== Carbamoyl-phosphate synthase (Glutamine-hydrolyzing) (CPA2), Candida albicans ==

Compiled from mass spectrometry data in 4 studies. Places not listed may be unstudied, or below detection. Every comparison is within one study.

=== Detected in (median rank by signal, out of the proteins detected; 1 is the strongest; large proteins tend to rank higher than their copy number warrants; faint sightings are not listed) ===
* bone marrow-derived macrophages (Mus musculus with Candida albicans) | rank 2800 of 9300 (1 study)
* cultured cells | rank 1800 of 3600 (3 studies, 740 to 2000)

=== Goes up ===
* Lee medium vs YNB minimal medium, in Candida albicans SC5314 cells: 3.6-fold (n=4)
* 60 min copper stress vs before copper, wild type, in Candida albicans cells: 1.7-fold (n=2)